## Probable ATP-binding/permease fusion ABC transporter (PA1113) in Pseudomonas aeruginosa

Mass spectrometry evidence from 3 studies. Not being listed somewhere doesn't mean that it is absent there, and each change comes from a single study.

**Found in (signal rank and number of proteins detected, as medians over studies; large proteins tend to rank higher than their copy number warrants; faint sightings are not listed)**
• cultured cells	no. 2100 of 3600 (2 studies)
• cultured cells (Pseudomonas aeruginosa with Pseudomonas phage phiKZ)	no. 2200 of 3300 (1 study)

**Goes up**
• Pseudomonas aeruginosa cultured in LB medium to early stationary phase; oxaborole-resistant mutant 10 vs wild type: 2x (n=4)
• Pseudomonas aeruginosa cultured in LB medium to early stationary phase; oxaborole-resistant mutant 11 vs wild type: 2.2x (n=4)